TMPPE Transmembrane protein with metallophosphoesterase domain in Gallus gallus

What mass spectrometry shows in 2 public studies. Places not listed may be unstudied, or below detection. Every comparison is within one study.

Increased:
- day 15 vs day 1 of chondrogenic culture [chondrogenic micromass cultures from chicken embryonic limb bud chondroprogenitor cells]: 1.6× (n=3)
- day 6 vs day 1 of chondrogenic culture [chondrogenic micromass cultures from chicken embryonic limb bud chondroprogenitor cells]: 2.3× (n=3)

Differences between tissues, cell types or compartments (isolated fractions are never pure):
- migrasomes (collagen) vs cell body [Gallus gallus embryo cells]: 1.8× higher (n=3)